Schizosaccharomyces pombe SPBC713.04c, Periodic tryptophan protein 2 homolog

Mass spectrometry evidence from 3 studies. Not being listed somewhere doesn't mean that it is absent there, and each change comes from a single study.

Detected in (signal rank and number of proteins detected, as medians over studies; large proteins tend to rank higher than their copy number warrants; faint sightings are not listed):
- cultured cells [rank 1100 of 3000 (2 studies)]

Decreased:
- Schizosaccharomyces pombe whole-cell lysates | phosphate-free medium for 4 h vs before starvation | 1.3x
- Schizosaccharomyces pombe whole-cell lysates | phosphate-free medium for 8 h vs before starvation | 1.5x
- Schizosaccharomyces pombe whole-cell lysates | phosphate-free medium for 12 h vs before starvation | 1.5x
- Schizosaccharomyces pombe whole-cell lysates | phosphate-free medium for 24 h vs before starvation | 1.4x